Jmjd7, Jumonji domain containing 7, Rattus norvegicus

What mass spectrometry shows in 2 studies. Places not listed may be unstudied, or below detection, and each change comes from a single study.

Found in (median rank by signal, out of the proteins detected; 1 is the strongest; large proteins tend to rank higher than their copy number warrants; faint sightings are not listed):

  submandibular gland  #720 of 4700 (1 study)

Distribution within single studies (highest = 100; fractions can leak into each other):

  microvascular fragment spheroids 100, tumor cell spheroids 56, angiotumoroids 49

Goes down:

  angiotumoroid (tumor cells plus microvascular fragments) vs microvascular fragment spheroid — angiotumoroids of primary rat breast tumor cells co-cultured with adipose-derived microvascular fragments in low-attachment culture vs spheroids of rat adipose-derived microvascular fragments grown in low-attachment culture — 2x (n=4)